Campylobacter jejuni sucD Succinate--CoA ligase

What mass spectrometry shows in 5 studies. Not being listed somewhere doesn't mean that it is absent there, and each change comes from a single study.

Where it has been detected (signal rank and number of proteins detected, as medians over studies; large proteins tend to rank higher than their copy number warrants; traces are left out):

cultured cells [rank 27 of 960 (3 studies, 14 to 47)]
cultured cells (Campylobacter jejuni with Lactococcus lactis) [rank 14 of 170 (1 study)]

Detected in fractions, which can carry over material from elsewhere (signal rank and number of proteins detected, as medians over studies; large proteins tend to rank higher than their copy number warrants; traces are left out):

cultured cells, periplasm [rank 38 of 330 (1 study)]